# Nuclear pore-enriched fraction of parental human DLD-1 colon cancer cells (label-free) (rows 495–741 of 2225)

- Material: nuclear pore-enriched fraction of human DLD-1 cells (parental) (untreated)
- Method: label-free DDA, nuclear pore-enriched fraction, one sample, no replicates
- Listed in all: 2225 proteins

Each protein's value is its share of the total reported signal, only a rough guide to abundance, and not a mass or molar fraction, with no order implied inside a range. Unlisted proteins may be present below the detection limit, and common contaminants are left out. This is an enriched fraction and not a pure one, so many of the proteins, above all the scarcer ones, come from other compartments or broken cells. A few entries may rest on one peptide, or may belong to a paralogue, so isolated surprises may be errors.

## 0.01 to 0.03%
- ABI1 – Abl interactor 1	usual location: cytoplasm and nucleus
- ACLY – ATP-citrate synthase	usual location: cytoplasm and cytosol
- ACTBL2 – Beta-actin-like protein 2	usual location: cytoplasm and cytoskeleton
- AGR2 – Anterior gradient protein 2 homolog	usual location: secreted and endoplasmic reticulum
- AHCTF1 – Protein ELYS	usual location: cytoplasm and nucleus
- AIFM1 – Apoptosis-inducing factor 1, mitochondrial	usual location: mitochondrion and cytoplasm
- AKAP9 – A-kinase anchor protein 9	usual location: Golgi and cytoplasm
- AP2A1 – AP-2 complex subunit alpha-1	usual location: cell membrane and membrane
- AP2M1 – AP-2 complex subunit mu	usual location: cell membrane and membrane
- API5 – Apoptosis inhibitor 5	usual location: nucleus and cytoplasm
- ARHGAP32 – Rho GTPase-activating protein 32	usual location: postsynaptic density and cell projection
- ARHGEF2 – Rho guanine nucleotide exchange factor 2	usual location: cytoplasm and cytoskeleton
- ARID2 – AT-rich interactive domain-containing protein 2	usual location: nucleus
- ATAD2 – ATPase family AAA domain-containing protein 2	usual location: nucleus
- ATRX – Transcriptional regulator ATRX	usual location: nucleus and chromosome
- ATXN2 – Ataxin-2	usual location: cytoplasm
- ATXN2L – Ataxin-2-like protein	usual location: membrane and cytoplasm
- BAZ1B – Tyrosine-protein kinase BAZ1B	usual location: nucleus
- BMS1 – Ribosome biogenesis protein BMS1 homolog	usual location: nucleus and nucleolus
- BOD1L1 – Biorientation of chromosomes in cell division protein 1-like 1	usual location: chromosome
- BPTF – Nucleosome-remodeling factor subunit BPTF	usual location: cytoplasm and nucleus
- BRD8 – Bromodomain-containing protein 8	usual location: nucleus
- CALR – Calreticulin	usual location: endoplasmic reticulum and cytoplasm
- CARMIL1 – F-actin-uncapping protein LRRC16A	usual location: cytoplasm and cytoskeleton
- CAST – Calpastatin
- CBX8 – Chromobox protein homolog 8	usual location: nucleus
- CC2D1A – Coiled-coil and C2 domain-containing protein 1A	usual location: cytoplasm and nucleus
- CCN1 – CCN family member 1	usual location: secreted
- CCNK – Cyclin-K	usual location: nucleus
- CDC27 – Cell division cycle protein 27 homolog	usual location: nucleus and cytoplasm
- CDC40 – Pre-mRNA-processing factor 17	usual location: nucleus
- CDK12 – Cyclin-dependent kinase 12	usual location: nucleus
- CENPF – Centromere protein F	usual location: cytoplasm and perinuclear region
- CFL1 – Cofilin-1	usual location: nucleus and cytoplasm
- CHAF1A – Chromatin assembly factor 1 subunit A	usual location: nucleus
- CHD1 – Chromodomain-helicase-DNA-binding protein 1	usual location: nucleus and cytoplasm
- CHD2 – Chromodomain-helicase-DNA-binding protein 2	usual location: nucleus
- CHD8 – Chromodomain-helicase-DNA-binding protein 8	usual location: nucleus
- CHERP – Calcium homeostasis endoplasmic reticulum protein	usual location: cytoplasm and perinuclear region
- CIT – Citron Rho-interacting kinase	usual location: cytoplasm
- CLIP1 – CAP-Gly domain-containing linker protein 1	usual location: cytoplasm and cytoskeleton
- CLU – Clusterin	usual location: secreted and cytoplasm
- COIL – Coilin	usual location: nucleus and cajal body
- CRAT – Carnitine O-acetyltransferase	usual location: endoplasmic reticulum and peroxisome
- CRYBG2 – Beta/gamma crystallin domain-containing protein 2
- CSRP2 – Cysteine and glycine-rich protein 2	usual location: nucleus
- CSTF2 – Cleavage stimulation factor subunit 2	usual location: nucleus
- CSTF3 – Cleavage stimulation factor subunit 3	usual location: nucleus
- CTDSPL2 – CTD small phosphatase-like protein 2
- CTNNB1 – Catenin beta-1	usual location: cytoplasm and nucleus
- CTR9 – RNA polymerase-associated protein CTR9 homolog	usual location: nucleus
- CTSD – Cathepsin D	usual location: lysosome and melanosome
- DAZAP1 – DAZ-associated protein 1	usual location: cytoplasm and nucleus
- DCTN1 – Dynactin subunit 1	usual location: cytoplasm and cytoskeleton
- DCTN2 – Dynactin subunit 2	usual location: cytoplasm and cytoskeleton
- DDOST – Dolichyl-diphosphooligosaccharide--protein glycosyltransferase 48 kDa subunit	usual location: endoplasmic reticulum
- DDX47 – Probable ATP-dependent RNA helicase DDX47	usual location: nucleus and nucleolus
- DDX52 – Probable ATP-dependent RNA helicase DDX52	usual location: nucleus and nucleolus
- DENR – Density-regulated protein	usual location: cytoplasm
- DMAP1 – DNA methyltransferase 1-associated protein 1	usual location: nucleus and cytoplasm
- DNAJA1 – DnaJ homolog subfamily A member 1	usual location: membrane and cytoplasm
- DNAJA2 – DnaJ homolog subfamily A member 2	usual location: membrane
- DNAJA3 – DnaJ homolog subfamily A member 3, mitochondrial	usual location: mitochondrion and cytoplasm
- DOCK9 – Dedicator of cytokinesis protein 9	usual location: endomembrane system
- DYNC1I2 – Cytoplasmic dynein 1 intermediate chain 2	usual location: cytoplasm and cytoskeleton
- DYRK1A – Dual specificity tyrosine-phosphorylation-regulated kinase 1A	usual location: nucleus
- EDF1 – Endothelial differentiation-related factor 1	usual location: cytoplasm and nucleus
- EED – Polycomb protein EED	usual location: nucleus and chromosome
- EEF1G – Elongation factor 1-gamma
- EIF2AK2 – Interferon-induced, double-stranded RNA-activated protein kinase	usual location: cytoplasm and nucleus
- EIF2S3 – Eukaryotic translation initiation factor 2 subunit 3	usual location: cytoplasm and cytosol
- EIF5B – Eukaryotic translation initiation factor 5B	usual location: cytoplasm
- EMG1 – Ribosomal RNA small subunit methyltransferase NEP1	usual location: nucleus and nucleolus
- ERC1 – ELKS/Rab6-interacting/CAST family member 1	usual location: cytoplasm and cytoskeleton
- ERCC2 – General transcription and DNA repair factor IIH helicase subunit XPD	usual location: nucleus and cytoplasm
- ERCC3 – General transcription and DNA repair factor IIH helicase/translocase subunit XPB	usual location: nucleus
- EXOSC1 – Exosome complex component CSL4	usual location: nucleus and nucleolus
- EXOSC3 – Exosome complex component RRP40	usual location: cytoplasm and nucleus
- EXOSC4 – Exosome complex component RRP41	usual location: cytoplasm and nucleus
- EXOSC7 – Exosome complex component RRP42	usual location: nucleus and nucleolus
- EXOSC8 – Exosome complex component RRP43	usual location: cytoplasm and nucleus
- EXOSC9 – Exosome complex component RRP45	usual location: cytoplasm and nucleus
- FAM120A – Constitutive coactivator of PPAR-gamma-like protein 1	usual location: cytoplasm and cell membrane
- FAM98A – Protein FAM98A
- FLII – Protein flightless-1 homolog	usual location: nucleus and cytoplasm
- FOCAD – Focadhesin	usual location: cell junction and focal adhesion
- GANAB – Neutral alpha-glucosidase AB	usual location: endoplasmic reticulum and Golgi
- GAR1 – H/ACA ribonucleoprotein complex subunit 1	usual location: nucleus and nucleolus
- GGH – Gamma-glutamyl hydrolase	usual location: secreted and extracellular space
- GLUD1 – Glutamate dehydrogenase 1, mitochondrial	usual location: mitochondrion and endoplasmic reticulum
- GLYR1 – Cytokine-like nuclear factor N-PAC	usual location: nucleus and chromosome
- GNB2 – Guanine nucleotide-binding protein G(I)/G(S)/G(T) subunit beta-2	usual location: cytoplasm and perinuclear region
- GNL3 – Guanine nucleotide-binding protein-like 3	usual location: nucleus and nucleolus
- GRWD1 – Glutamate-rich WD repeat-containing protein 1	usual location: nucleus and nucleolus
- GTF2I – General transcription factor II-I	usual location: cytoplasm and nucleus
- GTF3C3 – General transcription factor 3C polypeptide 3	usual location: nucleus
- H1-2 – Histone H1.2	usual location: nucleus and chromosome
- HIRA – Protein HIRA	usual location: nucleus and pml body
- HMGB3 – High mobility group protein B3	usual location: nucleus and chromosome
- HMGN3 – High mobility group nucleosome-binding domain-containing protein 3	usual location: nucleus
- HP1BP3 – Heterochromatin protein 1-binding protein 3	usual location: nucleus and chromosome
- HSP90AB1 – Heat shock protein HSP 90-beta	usual location: cytoplasm and melanosome
- HSPA14 – Heat shock 70 kDa protein 14	usual location: cytoplasm and cytosol
- HYOU1 – Hypoxia up-regulated protein 1	usual location: endoplasmic reticulum
- IMPDH2 – Inosine-5'-monophosphate dehydrogenase 2	usual location: cytoplasm and nucleus
- ITGA6 – Integrin alpha-6	usual location: cell membrane
- ITGAV – Integrin alpha-V	usual location: cell membrane and cell junction
- IWS1 – Protein IWS1 homolog	usual location: nucleus
- JUNB – Transcription factor JunB	usual location: nucleus
- KAT7 – Histone acetyltransferase KAT7	usual location: nucleus and chromosome
- KDM1B – Lysine-specific histone demethylase 2	usual location: nucleus and chromosome
- KIF23 – Kinesin-like protein KIF23	usual location: nucleus and cytoplasm
- KIF5B – Kinesin-1 heavy chain	usual location: cytoplasm and cytoskeleton
- KRI1 – Protein KRI1 homolog
- LRRC59 – Leucine-rich repeat-containing protein 59	usual location: microsome membrane and endoplasmic reticulum
- LUC7L3 – Luc7-like protein 3	usual location: nucleus
- LYAR – Cell growth-regulating nucleolar protein	usual location: nucleus and nucleolus
- MAP1S – Microtubule-associated protein 1S	usual location: nucleus and cytoplasm
- MARS1 – Methionine--tRNA ligase, cytoplasmic	usual location: cytoplasm and cytosol
- MATR3 – Matrin-3	usual location: nucleus
- MCM3AP – Germinal-center associated nuclear protein	usual location: nucleus and nuclear pore complex
- MED15 – Mediator of RNA polymerase II transcription subunit 15	usual location: cytoplasm and nucleus
- MED16 – Mediator of RNA polymerase II transcription subunit 16	usual location: nucleus
- MED4 – Mediator of RNA polymerase II transcription subunit 4	usual location: nucleus
- MFAP1 – Microfibrillar-associated protein 1	usual location: nucleus
- MIDEAS – Mitotic deacetylase-associated SANT domain protein	usual location: nucleus
- MIOS – GATOR2 complex protein MIOS	usual location: lysosome
- MOGS – Mannosyl-oligosaccharide glucosidase	usual location: endoplasmic reticulum
- MTHFD2 – Bifunctional methylenetetrahydrofolate dehydrogenase/cyclohydrolase, mitochondrial	usual location: mitochondrion
- MVP – Major vault protein	usual location: cytoplasm and nucleus
- MYH14 – Myosin-14
- MYO6 – Unconventional myosin-VI	usual location: Golgi and nucleus
- NCKAP1 – Nck-associated protein 1	usual location: cell membrane and cell projection
- NDC1 – Nucleoporin NDC1	usual location: nucleus and nuclear pore complex
- NFIB – Nuclear factor 1 B-type	usual location: nucleus
- NHP2 – H/ACA ribonucleoprotein complex subunit 2	usual location: nucleus and nucleolus
- NIPBL – Nipped-B-like protein	usual location: nucleus and chromosome
- NLE1 – Notchless protein homolog 1	usual location: nucleus and nucleolus
- NOL10 – Nucleolar protein 10	usual location: nucleus and nucleolus
- NOL8 – Nucleolar protein 8	usual location: nucleus and nucleolus
- NOS1AP – Carboxyl-terminal PDZ ligand of neuronal nitric oxide synthase protein	usual location: cell projection and filopodium
- NSD3 – Histone-lysine N-methyltransferase NSD3	usual location: nucleus and chromosome
- NSMCE2 – E3 SUMO-protein ligase NSE2	usual location: nucleus and chromosome
- NUFIP2 – FMR1-interacting protein NUFIP2	usual location: nucleus and cytoplasm
- ORC2 – Origin recognition complex subunit 2	usual location: nucleus
- ORC3 – Origin recognition complex subunit 3	usual location: nucleus and chromosome
- PAF1 – RNA polymerase II-associated factor 1 homolog	usual location: nucleus
- PAFAH1B1 – Platelet-activating factor acetylhydrolase IB subunit beta	usual location: cytoplasm and cytoskeleton
- PALS1 – Protein PALS1	usual location: Golgi and cell membrane
- PHF6 – PHD finger protein 6	usual location: nucleus and nucleolus
- PLCB3 – 1-phosphatidylinositol 4,5-bisphosphate phosphodiesterase beta-3	usual location: cytoplasm and membrane
- PLEKHA6 – Pleckstrin homology domain-containing family A member 6
- PLS1 – Plastin-1	usual location: cytoplasm and cell projection
- POF1B – Protein POF1B	usual location: cell junction and tight junction
- POLR1C – DNA-directed RNA polymerases I and III subunit RPAC1	usual location: nucleus and nucleolus
- POP1 – Ribonucleases P/MRP protein subunit POP1	usual location: nucleus and nucleolus
- PPIG – Peptidyl-prolyl cis-trans isomerase G	usual location: nucleus
- PPIH – Peptidyl-prolyl cis-trans isomerase H	usual location: nucleus and cytoplasm
- PQBP1 – Polyglutamine-binding protein 1	usual location: nucleus and cytoplasmic granule
- PRKAR2A – cAMP-dependent protein kinase type II-alpha regulatory subunit	usual location: cytoplasm and cell membrane
- PRP4K – Serine/threonine-protein kinase PRP4 homolog	usual location: nucleus and chromosome
- PRPF3 – U4/U6 small nuclear ribonucleoprotein Prp3	usual location: nucleus
- PRPF38A – Pre-mRNA-splicing factor 38A	usual location: nucleus
- PTPN13 – Tyrosine-protein phosphatase non-receptor type 13	usual location: cytoplasm and cytoskeleton
- RACGAP1 – Rac GTPase-activating protein 1	usual location: nucleus and cytoplasm
- RAD23B – UV excision repair protein RAD23 homolog B	usual location: nucleus and cytoplasm
- RAI14 – Ankycorbin	usual location: cytoplasm and cytoskeleton
- RBM15B – Putative RNA-binding protein 15B	usual location: nucleus and nucleoplasm
- RBM22 – Pre-mRNA-splicing factor RBM22	usual location: nucleus and cytoplasm
- RBM27 – RNA-binding protein 27	usual location: cytoplasm and nucleus
- RBPJ – Recombining binding protein suppressor of hairless	usual location: nucleus and cytoplasm
- RCL1 – RNA 3'-terminal phosphate cyclase-like protein	usual location: nucleus and nucleolus
- RFC2 – Replication factor C subunit 2	usual location: nucleus
- RING1 – E3 ubiquitin-protein ligase RING1	usual location: nucleus
- RPA1 – Replication protein A 70 kDa DNA-binding subunit	usual location: nucleus and pml body
- RPL10A – Large ribosomal subunit protein uL1	usual location: cytoplasm
- RPL23 – Large ribosomal subunit protein uL14	usual location: cytoplasm
- RPL5 – Large ribosomal subunit protein uL18	usual location: cytoplasm and nucleus
- RPL6 – Large ribosomal subunit protein eL6	usual location: cytoplasm and cytosol
- RPLP2 – Large ribosomal subunit protein P2
- RPN2 – Dolichyl-diphosphooligosaccharide--protein glycosyltransferase subunit 2	usual location: endoplasmic reticulum
- RPS14 – Small ribosomal subunit protein uS11	usual location: cytoplasm and nucleus
- RPS2 – Small ribosomal subunit protein uS5	usual location: cytoplasm and nucleus
- RPS4X – Small ribosomal subunit protein eS4, X isoform	usual location: cytoplasm and nucleus
- RPS8 – Small ribosomal subunit protein eS8	usual location: cytoplasm and membrane
- RRP15 – RRP15-like protein
- RSF1 – Remodeling and spacing factor 1	usual location: nucleus
- RSL1D1 – Ribosomal L1 domain-containing protein 1	usual location: nucleus and nucleolus
- SCAF11 – Protein SCAF11	usual location: nucleus
- SCEL – Sciellin	usual location: cytoplasm and membrane
- SETD1A – Histone-lysine N-methyltransferase SETD1A	usual location: nucleus and chromosome
- SF3A3 – Splicing factor 3A subunit 3	usual location: nucleus
- SH3BGRL2 – SH3 domain-binding glutamic acid-rich-like protein 2	usual location: nucleus
- SLC2A1 – Solute carrier family 2, facilitated glucose transporter member 1	usual location: cell membrane and melanosome
- SLTM – SAFB-like transcription modulator	usual location: nucleus
- SMARCB1 – SWI/SNF-related matrix-associated actin-dependent regulator of chromatin subfamily B member 1	usual location: nucleus
- SMARCD1 – SWI/SNF-related matrix-associated actin-dependent regulator of chromatin subfamily D member 1	usual location: nucleus
- SMC2 – Structural maintenance of chromosomes protein 2	usual location: nucleus and cytoplasm
- SMC4 – Structural maintenance of chromosomes protein 4	usual location: nucleus and cytoplasm
- SNRPA – U1 small nuclear ribonucleoprotein A	usual location: nucleus
- SNRPA1 – U2 small nuclear ribonucleoprotein A'	usual location: nucleus
- SNRPC – U1 small nuclear ribonucleoprotein C	usual location: nucleus
- SNRPD3 – Small nuclear ribonucleoprotein Sm D3	usual location: cytoplasm and cytosol
- SPECC1 – Cytospin-B	usual location: nucleus and membrane
- SPECC1L – Cytospin-A	usual location: cytoplasm and cytoskeleton
- SREK1 – Splicing regulatory glutamine/lysine-rich protein 1	usual location: nucleus
- SSBP1 – Single-stranded DNA-binding protein, mitochondrial	usual location: mitochondrion
- STAG1 – Cohesin subunit SA-1	usual location: nucleus and chromosome
- STAG2 – Cohesin subunit SA-2	usual location: nucleus and chromosome
- SUMO1 – Small ubiquitin-related modifier 1	usual location: nucleus and cytoplasm
- SUN1 – SUN domain-containing protein 1	usual location: nucleus
- SUZ12 – Polycomb protein SUZ12	usual location: nucleus
- TACSTD2 – Tumor-associated calcium signal transducer 2	usual location: membrane
- TAF4 – Transcription initiation factor TFIID subunit 4	usual location: nucleus
- TAF6 – Transcription initiation factor TFIID subunit 6	usual location: nucleus
- TFRC – Transferrin receptor protein 1	usual location: cell membrane and melanosome
- TMOD3 – Tropomodulin-3	usual location: cytoplasm and cytoskeleton
- TRA2B – Transformer-2 protein homolog beta	usual location: nucleus
- TRIOBP – TRIO and F-actin-binding protein	usual location: nucleus and cytoplasm
- TRRAP – Transformation/transcription domain-associated protein	usual location: nucleus
- TUBA4A – Tubulin alpha-4A chain	usual location: cytoplasm and cytoskeleton
- U2SURP – U2 snRNP-associated SURP motif-containing protein	usual location: nucleus
- URB1 – Nucleolar pre-ribosomal-associated protein 1	usual location: nucleus and nucleolus
- USP6NL – USP6 N-terminal-like protein	usual location: Golgi and cytoplasmic vesicle
- UTP14A – U3 small nucleolar RNA-associated protein 14 homolog A	usual location: nucleus and nucleolus
- UTP25 – U3 small nucleolar RNA-associated protein 25 homolog	usual location: nucleus and nucleolus
- VASP – Vasodilator-stimulated phosphoprotein	usual location: cytoplasm and cytoskeleton
- VCP – Transitional endoplasmic reticulum ATPase	usual location: cytoplasm and cytosol
- VDAC2 – Non-selective voltage-gated ion channel VDAC2	usual location: mitochondrion and membrane
- VIRMA – Protein virilizer homolog	usual location: nucleus and nucleoplasm
- VRK2 – Serine/threonine-protein kinase VRK2	usual location: cytoplasm and endoplasmic reticulum
- WAC – WW domain-containing adapter protein with coiled-coil	usual location: nucleus
- WASL – Actin nucleation-promoting factor WASL	usual location: cytoplasm and cytoskeleton
- WDR89 – WD repeat-containing protein 89
- WIPF2 – WAS/WASL-interacting protein family member 2	usual location: cytoplasm and cytoskeleton
- WIZ – Protein Wiz	usual location: nucleus
- WTAP – Pre-mRNA-splicing regulator WTAP	usual location: nucleus and nucleoplasm
- YTHDF2 – YTH domain-containing family protein 2	usual location: cytoplasm and cytosol
- ZBTB7B – Zinc finger and BTB domain-containing protein 7B	usual location: nucleus
- ZC3H13 – Zinc finger CCCH domain-containing protein 13	usual location: nucleus and nucleoplasm
- ZC3H15 – Zinc finger CCCH domain-containing protein 15	usual location: cytoplasm and nucleus
- ZC3H4 – Zinc finger CCCH domain-containing protein 4	usual location: chromosome
- ZC3HAV1 – Zinc finger CCCH-type antiviral protein 1	usual location: cytoplasm and nucleus
- ZC3HC1 – Zinc finger C3HC-type protein 1	usual location: nucleus
- ZMYM4 – Zinc finger MYM-type protein 4
- ZNF592 – Zinc finger protein 592	usual location: nucleus
- ZNF687 – Zinc finger protein 687	usual location: cytoplasm and nucleus